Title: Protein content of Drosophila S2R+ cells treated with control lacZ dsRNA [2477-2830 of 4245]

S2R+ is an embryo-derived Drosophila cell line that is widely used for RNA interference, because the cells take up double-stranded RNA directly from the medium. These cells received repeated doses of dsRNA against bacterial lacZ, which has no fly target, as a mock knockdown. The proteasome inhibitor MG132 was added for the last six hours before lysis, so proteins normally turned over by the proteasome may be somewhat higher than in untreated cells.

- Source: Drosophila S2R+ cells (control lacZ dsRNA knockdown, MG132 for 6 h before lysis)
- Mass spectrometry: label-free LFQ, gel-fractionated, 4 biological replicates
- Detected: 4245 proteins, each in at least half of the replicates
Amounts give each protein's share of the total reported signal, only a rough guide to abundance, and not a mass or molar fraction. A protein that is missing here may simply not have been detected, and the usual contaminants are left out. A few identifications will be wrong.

gene name	accession	protein	share (ppm)	found in
dgt6	Q9VAP2	Augmin complex subunit dgt6	29	4/4
CG10057	Q9VBX4	LD36051p	29	4/4
Dmel\CG14712	Q9VGL0	LD43047p	29	4/4
mt:CoII	P00408	Cytochrome c oxidase subunit 2	29	4/4
Syx7	Q7K0X9	LD23667p	29	4/4
fu	P23647	Serine/threonine-protein kinase fused	29	4/4
Dmel\CG11127	Q7JRM5	GH12965p	29	4/4
Dcp1	Q9W1H5	Decapping protein 1, isoform A	29	4/4
Rtn4ip1	Q8IPZ3	NAD(P)H oxidoreductase RTN4IP1, mitochondrial	29	4/4
lap	Q9VI75	Phosphatidylinositol-binding clathrin assembly protein LAP	29	4/4
Chrac-14	Q9V444	DNA polymerase epsilon subunit 3	29	4/4
ND-30	Q9VZU4	NADH dehydrogenase [ubiquinone] iron-sulfur protein 3, mitochondrial	29	4/4
Dph1	Q9VTM2	2-(3-amino-3-carboxypropyl)histidine synthase subunit 1	29	4/4
Polr2G	Q9VFB5	DNA-directed RNA polymerase II subunit RPB7	29	4/4
ena	Q8T4F7	Protein enabled	29	4/4
exu	P28750	Maternal protein exuperantia	29	4/4
clt	Q9W2F4	Cricklet	29	4/4
Cchl	Q9VD55	Cytochrome c heme lyase, isoform A	29	4/4
Wbp2	M9PFH0	Wbp2 ortholog, isoform F	29	4/4
CG4036	Q9VL81	CG4036, isoform A	28	4/4
CG4658	Q9VL57	CG4658, isoform A	28	4/4
Not10	Q9V3G6	CCR4-NOT transcription complex subunit 10	28	4/4
CG5021	Q8IQC1	Uncharacterized Golgi apparatus membrane protein-like protein CG5021	28	4/4
Polr1E	Q9VE94	LD14127p	28	4/4
Dmel\CG3847	Q9W403	LD24968p	28	4/4
CG9776	Q9V468	Zinc finger matrin-type protein CG9776	28	4/4
asrij	Q9W1X9	OCIA domain-containing protein 1	28	4/4
Nab2	Q9V3H9	Zinc finger CCCH domain-containing protein 14	28	4/4
p24-1	Q9VYT6	P24-related-1, isoform A	28	4/4
Dmel\CG1907	Q9VAJ9	Mitochondrial 2-oxoglutarate/malate carrier protein	28	4/4
CG5068	Q95R98	Protein phosphatase methylesterase 1	28	4/4
Mvb12	Q9VWY7	CG7192, isoform A	28	4/4
Sptr	O76752	Sepiapterin reductase	28	4/4
Vps8	Q9VRX2	Vacuolar protein sorting-associated protein 8 homolog	28	4/4
ptch	A1Z830	28S rRNA (uridine-N(3))-methyltransferase	28	4/4
l(1)G0004	Q9VR89	RNA-binding protein pno1	28	4/4
CG3632	A0A023GPV6	CG3632, isoform J	28	4/4
Arp10	Q9VWE8	Actin-related protein 10, isoform A	28	4/4
SerRS-m	Q9VF85	serine--tRNA ligase	28	4/4
fbl6	Q494G8	F-box and leucine-rich repeat protein 6, isoform A	28	4/4
CG11870-RD	Q9VH03	Nuak family kinase, isoform E	28	4/4
ast	Q9VPW1	Protein asteroid	28	4/4
MED27	Q9VNG0	Mediator of RNA polymerase II transcription subunit 27	28	4/4
Sry-delta	P07664	Serendipity locus protein delta	28	4/4
Dmel\CG14695	Q9VGV0	IP09589p	28	4/4
CG5026	Q8SZY7	CG5026, isoform A	28	3/4
ecd	Q9W032	Protein ecdysoneless	28	4/4
Atg8a	Q9W2S2	Autophagy-related 8a, isoform A	28	4/4
Cont	Q9VN14	Contactin	28	4/4
Cog7	Q9VAD6	Conserved oligomeric Golgi complex subunit 7	28	4/4
CG15891	Q9W411	Uncharacterized protein, isoform A	28	4/4
Pfrx	Q0KHQ6	6-phosphofructo-2-kinase, isoform A	28	4/4
Pgam5	O46084	Serine/threonine-protein phosphatase Pgam5, mitochondrial	28	4/4
Dmel\CG7289	Q9VQ60	LD12115p	28	4/4
Hsl	Q7JR83	Hormone-sensitive lipase ortholog, isoform A	28	4/4
Glos/Gem4b	Q9W4N9	Gem-associated protein 4a	27	4/4
Dmel\CG13126	Q9VL60	RE01590p	27	4/4
skpA	O77430	EG:115C2.4 protein	27	4/4
CG9915	A8JV07	CG9915, isoform B	27	4/4
qkr58E-1	Q9W255	GH05812p	27	4/4
Sgsh	Q9VE24	N-sulfoglucosamine sulfohydrolase	27	4/4
fh	Q9W385	Frataxin homolog, mitochondrial	27	4/4
ird1	Q9VHH2	Vacuolar protein sorting 15, isoform A	27	4/4
Dmel\CG3448	Q9VSZ2	RE59279p	27	4/4
usp	P20153	Protein ultraspiracle	27	4/4
mRRF1	Q9VSW4	Ribosome-recycling factor, mitochondrial	27	4/4
Spase22-23	Q9VCA9	Signal peptidase complex subunit 3	27	4/4
CG11777	Q8MKJ6	Peptidyl-prolyl cis-trans isomerase	27	4/4
Mhcl	Q9VEZ0	Myosin heavy chain-like, isoform A	27	4/4
Rassf	Q9VCQ7	LD40758p	27	4/4
ebi	Q95RJ9	F-box-like/WD repeat-containing protein ebi	27	4/4
CG13991	Q9VMG8	Uncharacterized protein	27	2/4
Dmel\CG33523	Q9VRR4	LP10490p	27	4/4
Dmel\CG10916	Q7K1R6	LD46221p	27	4/4
CASK	Q24210	Peripheral plasma membrane protein CASK	27	4/4
levy	Q9W1N3	Levy, isoform A	27	4/4
Gprk1	P32865	G protein-coupled receptor kinase 1	27	4/4
Aralar	Q9VA73	Electrogenic aspartate/glutamate antiporter Aralar, mitochondrial	27	4/4
CG17233	Q8IQV6	Uncharacterized protein, isoform A	27	4/4
CG12576	Q8IQ25	Uncharacterized protein, isoform B	27	4/4
fab1	O96838	Putative 1-phosphatidylinositol 3-phosphate 5-kinase	27	4/4
CG10011	Q9VAU5	Uncharacterized protein	27	4/4
Rab35	Q9W5X0	LD21953p	27	4/4
Pcmt	Q27869	Protein-L-isoaspartate(D-aspartate) O-methyltransferase	27	4/4
Ppcs	Q7KN99	Phosphopantothenoylcysteine synthetase, isoform A	27	4/4
PIG-U	Q9VLK0	LD37974p	27	4/4
CG4829-RA	A8JV25	CG4829, isoform D	27	4/4
Cht2	Q9W092	Probable chitinase 2	27	4/4
CG9922	Q9VFN9	CG9922, isoform A	27	4/4
NAA20	Q9VWF5		27	4/4
Bet1	Q9VVX6	BET1 ortholog, isoform A	27	4/4
ima	Q7K4J7	LD36653p	27	4/4
CG2649	Q7KSW3	Sugarlethal, isoform B	27	4/4
Ufsp1	Q4V6M7	Probable Ufm1-specific protease 1	26	4/4
Smyd5	Q9VDD0	Protein-lysine N-trimethyltransferase SMYD5	26	4/4
Ttd14	Q7K556	TRPL translocation defect protein 14	26	4/4
CG13994	Q9VMI2	E3 ubiquitin-protein ligase PPP1R11	26	4/4
CG14230	Q9VWD4	Probable RNA-binding protein CG14230	26	4/4
Arfrp1	Q9W389	ADP-ribosylation factor related protein 1	26	4/4
Prp3	Q8MRG6	Precursor RNA processing 3, isoform B	26	4/4
Nct	Q9VC27	Nicastrin	26	4/4
Veneno	Q9VHR5	Veneno	26	4/4
Lk6	Q9VGI5	Lk6 kinase, isoform B	26	4/4
CG8067	Q7K1S1	CG8067, isoform A	26	4/4
RpL7-like	Q9VKC1	IP16805p	26	4/4
TH1	Q24134	Negative elongation factor D	26	4/4
MED20	P91641	Mediator of RNA polymerase II transcription subunit 20	26	4/4
Smu1	Q9VE18	WD40 repeat-containing protein SMU1	26	4/4
scaf6	Q59E33	LD21442p	26	4/4
Tmem131	Q9V7H4	Transmembrane protein 131 homolog	26	4/4
Mat1	Q7KPG8	CDK7/cyclin H assembly factor MAT1	26	4/4
Sld5	Q9VBI1	DNA replication complex GINS protein SLD5	26	4/4
Dmel\CG7728	Q9VVC9	LD38375p	26	4/4
Use1	Q9VSU7	Vesicle transport protein USE1	26	4/4
CysRS-m	Q7K3P0	CG8257, isoform A	26	4/4
Dmel\CG17068	Q9VR80	LP10161p	26	4/4
MED24	Q9VSF2	Mediator of RNA polymerase II transcription subunit 24	26	4/4
Dmel\CG2931	Q9VND7	RNA-binding protein 42	26	4/4
l(2)37Ce	Q9VIZ1	Dynactin 6, p27 subunit	26	4/4
Dmel\CG11309	Q9VP52	GH24315p	26	4/4
PIG-O	A1ZB84	GPI ethanolamine phosphate transferase 3, catalytic subunit	26	4/4
Ubc4	P52486	Ubiquitin-conjugating enzyme E2-22 kDa	26	4/4
Edem2	Q9VK27	alpha-1,2-Mannosidase	26	4/4
Dmel\CG16721	Q9W461	LD23868p	26	4/4
Art7	Q9W1V1	Protein arginine N-methyltransferase 7	26	4/4
Atg17	Q7KTS2	Autophagy-related 17, isoform B	26	4/4
r2d2	Q9VLW8	LD06392p	26	4/4
Dmel\CG13117	Q9VL93	GEO07195p1	26	4/4
tex	Q9VHT2	FI07663p	26	4/4
Npc1a	X2J9B0	Niemann-Pick type C-1a, isoform E	26	4/4
Dmel\CG18178	Q9VT38	GH03795p	26	4/4
Dmel\CG15877	Q9W019	IP09724p	26	4/4
Tpr2	Q9V3W1	Tetratricopeptide repeat protein 2	26	4/4
colt	Q9VQG4	Congested-like trachea protein	26	4/4
Dmel\CG9372	Q9VW19	Phenoloxidase-activating factor 2	26	4/4
Coq5	Q9VYF8	2-methoxy-6-polyprenyl-1,4-benzoquinol methylase, mitochondrial	25	4/4
Srrm1	Q9VU43	Serine/arginine repetitive matrix protein 1	25	4/4
CSN1b	Q9VVU5	COP9 signalosome complex subunit 1b	25	4/4
msd5	Q9W0G6	Augmin complex subunit msd5	25	4/4
CG18789	Q9I7N3	Nucleoporin NUP42	25	4/4
Thg	Q9V3N8	Probable tRNA(His) guanylyltransferase	25	4/4
mTTF	Q9V3F3	Transcription termination factor, mitochondrial	25	4/4
mod(mdg4)	Q86B87	Modifier of mdg4	25	4/4
Tes	A1ZAT5	Testin ortholog	25	4/4
CG4822-RB	Q9VPJ7	CG4822, isoform A	25	4/4
CycB	P20439	G2/mitotic-specific cyclin-B	25	4/4
Edc3	Q9VVI2	Enhancer of mRNA-decapping protein 3	25	4/4
Dmel\CG2794	Q9VPR3	Carbohydrate kinase PfkB domain-containing protein	25	4/4
CG4612	Q9W158	CG4612, isoform A	25	4/4
CG3045	Q9W282	tRNA pseudouridine synthase	25	4/4
Cyp6d5	Q9VFP1	Probable cytochrome P450 6d5	25	3/4
TFAM	Q9VDL2	LD40493p	25	4/4
Dmel\CG10375	Q9VCH9	LD07883p	25	4/4
CG12084	Q9W0E8	Protein zer-1 homolog	25	4/4
tsu	Q9V535	RNA-binding protein 8A	25	4/4
Zwilch	Q9VA00	Protein zwilch	25	4/4
Dmel\CG32638	Q8IR72	FI19011p1	25	4/4
CG3436	Q9VPL0	CG3436, isoform A	25	4/4
Hsp27	P02518	Heat shock protein 27	25	4/4
foi	Q9VSL7	Zinc transporter foi	25	4/4
Acbp-Ank	Q9VRG6	Acyl-CoA-binding domain-containing protein 6	25	4/4
GstD9	Q9VGA0	Glutathione S transferase D9, isoform A	25	4/4
Neos	Q9U9Q2	Neosin, isoform A	24	4/4
beta-Man	A0A0B4KGF7	Beta-Mannosidase, isoform H	24	4/4
CG32409	Q8I937	Ribosome biogenesis regulatory protein	24	4/4
CG13097	Q9VLK1	U3 small nucleolar ribonucleoprotein protein MPP10	24	4/4
CG6537	Q8IP73	DET1- and DDB1-associated protein 1	24	4/4
CG9527	Q9VMD7	Acyl-coenzyme A oxidase	24	4/4
CG1885	Q9W3B3	CG1885, isoform A	24	4/4
scny	Q9VRP5	Ubiquitin carboxyl-terminal hydrolase 36	24	4/4
S6kII	Q9VR61	Ribosomal protein S6 kinase II, isoform A	24	4/4
Polr2C	O97183	DNA-directed RNA polymerase II subunit RPB3	24	4/4
cmtr2	Q9UAS6	Cap-specific mRNA (nucleoside-2'-O-)-methyltransferase 2	24	4/4
fwe	Q95T12	Calcium channel flower	24	4/4
PolQ	O18475	DNA polymerase theta	24	4/4
ND-18	Q9VWI0	NADH dehydrogenase [ubiquinone] iron-sulfur protein 4, mitochondrial	24	4/4
Dmel\CG15141	Q9VJE3	LD24839p	24	4/4
Cul5	Q9VAQ0	Cullin 5	24	4/4
CG6005	Q9VE12	CG6005, isoform A	24	4/4
vls	Q9VIP8	Protein valois	24	4/4
ush	Q9VPQ6	Zinc finger protein ush	24	4/4
RagA-B	Q9VHJ4	GH04846p	24	4/4
CG11141	Q6NLL1	WD repeat-containing protein CG11141	24	4/4
Rtc1	P56175	Probable RNA 3'-terminal phosphate cyclase-like protein	24	4/4
GILT1	Q95RA9	GILT-like protein 1	24	4/4
Pdxk	Q7KUC2	Pyridoxal kinase	24	4/4
CHIP	Q9XYW6	CHIP ortholog	24	4/4
abs	Q9V3C0	ATP-dependent RNA helicase abstrakt	24	4/4
CG3645-RB	Q9VPM1	CG3645, isoform A	24	4/4
aurB	Q9VKN7	Aurora kinase B	24	4/4
CG5776	Q9VK63	CG5776, isoform A	24	4/4
mRpS16	Q9V6Y3	Small ribosomal subunit protein bS16m	24	4/4
CG11837	Q9VAQ5	Probable dimethyladenosine transferase	24	4/4
CoIV	Q9VIQ8	Cytochrome c oxidase subunit 4, isoform A	24	4/4
Aps	Q7JVG2	Aps, isoform A	24	4/4
aru	Q8IPW1	Arouser, isoform A	23	4/4
EndoA	Q8T390	Endophilin-A	23	4/4
Dmel\CG10512	Q8IPT9	SD05439p1	23	4/4
CG5188	Q9VKV9	Methionine aminopeptidase 1	23	4/4
CG8239	Q9VXQ3	CG8239, isoform A	23	4/4
Sirup	Q9VLU6	Succinate dehydrogenase assembly factor 4, mitochondrial	23	4/4
CG2540	Q9VYK7	Glutathione-specific gamma-glutamylcyclotransferase	23	4/4
ath	Q9VL25	ATP-dependent RNA helicase DHX33	23	4/4
CG17883	A0A0B4KEH8	Uncharacterized protein, isoform D	23	4/4
CG9393	Q9VHB6	Metaxin-1 homolog	23	4/4
Rrp45	Q8T4A9	Exosome complex component RRP45	23	4/4
Dmel\CG2608	Q9VIL2	LD19544p	23	4/4
cmb	M9PFE5	Combover, isoform D	23	4/4
CG11200	Q7K0F7	Carbonyl reductase, isoform A	23	4/4
jagn	Q7K1V5	Protein jagunal	23	4/4
Hmr	Q86CW5	Hmr	23	4/4
mus301	Q9VSE2	Helicase POLQ-like	23	4/4
Nedd8	Q9VJ33	Ubiquitin-like protein NEDD8	23	4/4
CG6406	Q7K1C5	CG6406, isoform A	23	4/4
MED25	Q9VDR1	Mediator of RNA polymerase II transcription subunit 25	23	4/4
Tdrd3	Q9VUH8	Survival of motor neuron-related-splicing factor 30	23	4/4
Dmel\CG7889	Q9VWJ9	FI07229p	23	4/4
Taf6	P49847	Transcription initiation factor TFIID subunit 6	23	4/4
atms	Q9VN55	Antimeros, isoform A	23	4/4
IscU	Q9VHK6	Iron-sulfur cluster assembly enzyme IscU	23	4/4
Pgant6	Q6WV16	N-acetylgalactosaminyltransferase 6	23	4/4
Polr1D	Q9VIZ0	DNA-directed RNA polymerases I and III subunit RPAC2	23	4/4
hppy	A0A0B4LFQ3	Mitogen-activated protein kinase kinase kinase kinase	23	4/4
CG34417	M9MSA5	Uncharacterized protein, isoform L	23	4/4
ebo	Q9W5G1	Ellipsoid body open, isoform A	23	4/4
Cks30A	Q24152	Cyclin-dependent kinases regulatory subunit	23	4/4
CG8188	Q9VX25	Ubiquitin-conjugating enzyme E2 S	23	4/4
CG6272	Q9VTE8	CG6272, isoform A	23	4/4
sip3	Q95SP2	E3 ubiquitin-protein ligase HRD1	23	4/4
qkr54B	Q7KNS5	Quaking related 54B, isoform A	23	4/4
Xpd	Q7KVP9	Xeroderma pigmentosum D ortholog	23	4/4
Prp38	Q7JVL3	Pre-mRNA-splicing factor 38	23	4/4
Dmel\CG11474	Q9W299	Sugar phosphate phosphatase	23	4/4
Mocs3	Q9VLJ8	Adenylyltransferase and sulfurtransferase MOCS3	23	4/4
ND-39	Q9VPE2	NADH dehydrogenase (Ubiquinone) 39 kDa subunit, isoform A	23	4/4
Pym	P82804	Partner of Y14 and mago	23	4/4
Dbp45A	Q07886	Probable ATP-dependent RNA helicase Dbp45A	23	4/4
Fak	E1JGM8	Focal adhesion kinase, isoform F	22	4/4
Vps36	Q9VU87	Vacuolar protein-sorting-associated protein 36	22	4/4
Pitslre	Q9VPC0	Serine/threonine-protein kinase PITSLRE	22	4/4
mus101	Q9VY97	Mutagen-sensitive 101	22	4/4
Polr2I	P36958	DNA-directed RNA polymerase II subunit RPB9	22	4/4
endos	Q9VUB8	Endosulfine, isoform A	22	4/4
Hexo2	Q9W3C4	Hexosaminidase 2	22	4/4
ND-23	Q9VF27	NADH dehydrogenase (ubiquinone) 23 kDa subunit	22	4/4
RluA-2	M9MRH0	RluA-2, isoform C	22	4/4
CG8726-RB	A1Z783	CG8726, isoform A	22	4/4
Rab18	Q9W4A0	GH11193p	22	4/4
Tmem63	Q6NP91	Mechanosensitive cation channel Tmem63	22	4/4
Utx	M9MRG4	Utx histone demethylase, isoform D	22	4/4
waw	Q9VRH6	Translation factor waclaw, mitochondrial	22	4/4
AcCoAS	Q9VP61	Acetyl-coenzyme A synthetase	22	4/4
cbc	Q7K284	Protein CLP1 homolog	22	4/4
SF1	Q9VEJ1	Branchpoint-bridging protein	22	4/4
shep	Q8MSV2	Protein alan shepard	22	4/4
QIL1	Q9VVH3	MICOS complex subunit MIC13 homolog QIL1	22	4/4
CG6805	A0A0B4K7D8	CG6805, isoform B	22	4/4
CG6769	Q9VX08	CG6769, isoform A	22	4/4
borr	Q9VLD6	Borealin	22	4/4
PCID2	Q9VTL1	PCI domain-containing protein 2 homolog	22	4/4
Sos	P26675	Protein son of sevenless	22	4/4
BcDNA:RE44624	Q8MYY7	RE44624p	22	4/4
Vps33B	Q9VBR1	Vacuolar protein sorting 33B	22	4/4
Dmel\CG14615	Q9VR51	RE68036p	22	4/4
Tif-IA	Q9V9M6	LD10456p	22	4/4
Gnpda	Q9VMP9	Glucosamine-6-phosphate deaminase	22	4/4
Dmel\CG8300	Q9W3S3	LP10445p	22	4/4
Mipp2	Q9W438	Multiple inositol polyphosphate phosphatase 1	22	4/4
bon	A0A0B4KH12	Bonus, isoform D	22	4/4
Polr1G	Q9V493	GM15303p	22	4/4
Nsun5	Q9VDZ4	28S rRNA (cytosine-C(5))-methyltransferase	22	4/4
TfIIEalpha	O96880	General transcription factor IIE subunit 1	22	4/4
ldbr	Q9VSD7	Lariat debranching enzyme	22	4/4
Xpc	Q24595	DNA repair protein complementing XP-C cells homolog	22	4/4
spt4	Q9TVQ5	Transcription elongation factor SPT4	22	4/4
Gns	Q5BIL9	SD21168p	21	4/4
enc	Q8MSX1	Protein encore	21	4/4
Dmel\CG7488	Q9VG07	GTPase Era, mitochondrial	21	4/4
Rai1	Q9VXA8	Decapping and exoribonuclease protein Rai1	21	4/4
dock	Q8IPW2	SH2/SH3 adapter protein dreadlocks	21	4/4
Mal-A5	Q8T0N3	alpha-glucosidase	21	4/4
CG9515	Q86BM0	CG9515, isoform A	21	4/4
nxf2	Q9VV73	Nuclear RNA export factor 2	21	4/4
barr	Q9VIP9	Condensin complex subunit 2	21	4/4
Rheb	Q9VND8	GTP-binding protein Rheb homolog	21	4/4
Vav	Q9NHV9	Protein vav	21	4/4
PNPase	Q9V9X7	polyribonucleotide nucleotidyltransferase	21	4/4
Cdc16	Q9VCN6	Cell division cycle 16 ortholog	21	4/4
PIG-K	Q8T4E1	Putative GPI-anchor transamidase	21	4/4
mrj	Q7JUZ6	DnaJ-related co-chaperone MRJ	21	4/4
Mgstl	Q8SY19	Microsomal glutathione S-transferase-like, isoform A	21	4/4
Smr	Q9VYK0	Smrter, isoform D	21	4/4
Vps16A	Q9VHG1	Vacuolar protein sorting-associated protein 16 homolog	21	4/4
wls	Q95ST2	Protein wntless	21	4/4
CG8417	Q9VH77	Mannose-6-phosphate isomerase	21	4/4
Dmel\CG5567	Q9VVL5	FI11325p	21	4/4
Lam	P08928	Lamin Dm0	21	4/4
MED8	A1ZBT5	Mediator of RNA polymerase II transcription subunit 8	21	4/4
Su(z)12	Q9NJG9	Polycomb protein Su(z)12	21	4/4
pbl	Q9U7D8	FI23202p1	21	4/4
Unc-115b	Q9VH92	DUNC-115m	21	4/4
CG1620	A1Z6Z7	CG1620, isoform A	21	4/4
Ntmt	Q6NN40	Alpha N-terminal protein methyltransferase 1	21	4/4
CG30190	Q7JRH2	Receptor expression-enhancing protein	21	4/4
Dmel\CG11396	Q9VPB6	RE19263p	21	4/4
Ehbp1	A1ZAN2	Eps15 homology domain containing protein-binding protein 1, isoform G	21	4/4
IKKbeta	Q9VEZ5	Inhibitor of nuclear factor kappa-B kinase subunit beta	21	4/4
Hlc	Q9VRI0	Helicase	21	4/4
Dsor1	Q24324	Dual specificity mitogen-activated protein kinase kinase dSOR1	21	4/4
ND-51	Q9VMI3	NADH dehydrogenase [ubiquinone] flavoprotein 1, mitochondrial	21	4/4
BcDNA:RE33866	Q0E8X8	ATP synthase F1 subunit epsilon	21	4/4
Ptp10D	P35992	Tyrosine-protein phosphatase 10D	21	4/4
rdgBbeta	Q9U9P7	Cytoplasmic phosphatidylinositol transfer protein 1	21	4/4
Clamp	Q9V9N4	Transcription factor Clamp	21	4/4
CG7408	Q9VVM1	CG7408, isoform B	21	4/4
sqh	P40423	Myosin regulatory light chain sqh	21	4/4
Dpy-30L1	Q9VKQ9	Protein dpy-30 homolog	21	4/4
Tbc1d22	Q95RC5	LD44506p	21	4/4
Dmel\CG12134	Q7JZ37	WD repeat-containing protein 89	20	4/4
CG9531	Q9VMD3	CG9531, isoform A	20	4/4
CG14722	Q8T088	WD repeat-containing protein 55 homolog	20	4/4
Dmel\CG16753	Q9VZV8	LD46404p	20	4/4
CG9951	Q9VVB4	Coiled-coil domain-containing protein 22 homolog	20	4/4
CG8368	Q9VRX7	CG8368, isoform A	20	4/4
Dmel\CG14966	Q9VZT2	RE68649p	20	4/4
Asap	A1Z7A6	ArfGAP with SH3 domain, ANK repeat and PH domain-containing protein	20	4/4
Larp7	Q9W362	La-related protein 7	20	4/4
Usp20-33	Q7JW61	Ubiquitin carboxyl-terminal hydrolase	20	4/4
CG7903	A0A0B4KI59	CG7903, isoform B	20	4/4
Dmel\CG10343	Q9VJ60	GM16226p	20	4/4
sra	Q9XZL8	Protein sarah	20	4/4
Chd3	O16102	Chromodomain-helicase-DNA-binding protein 3	20	4/4
Dmel\CG6607	Q9VC66	AT25567p	20	4/4
Dmel\CG6013	Q9VE08	GH10002p	20	4/4
Naxe	Q9W2Y3	NAD(P)H-hydrate epimerase	20	4/4
CG8920-RC	D5AEP3	CG8920, isoform F	20	4/4
TAF1B	Q9VH20	TATA box-binding protein-associated factor RNA polymerase I subunit B	20	4/4
MED10	Q9GYU7	Mediator of RNA polymerase II transcription subunit 10	20	4/4
Galk	Q95U34	GH11113p	20	4/4
Ipk2	Q9VPR6	Kinase	20	4/4
Iru	Q9VHI7	E3 ubiquitin-protein ligase Iruka	20	4/4
Psf1	Q9W0I7	DNA replication complex GINS protein PSF1	20	4/4
Taf9	Q27272	Transcription initiation factor TFIID subunit 9	20	4/4
lola	Q7KQZ4	Longitudinals lacking protein, isoforms A/B/D/L	20	4/4
mip120	A1Z9E2	Protein lin-54 homolog	20	4/4
CG8892-RB	Q7K4I5	UBX domain-containing protein 7	20	4/4
Asun	Q9VEX5	Protein asunder	20	4/4
CG1657	Q9VZ08	Receptor-mediated endocytosis protein 6 homolog	20	4/4
Rab39	Q9W3Q0	FI07418p	20	4/4
l(3)03670	Q9VA18	Lethal (3) 03670	20	4/4
Dmel\CG7565	Q9VSC9	FI19480p1	20	4/4
Surf6	Q9VDS6	Surfeit locus protein 6 homolog	20	4/4
Dmel\CG5346	Q9VCZ2	FI07970p	20	4/4
RpL39	O16130	Large ribosomal subunit protein eL39	20	4/4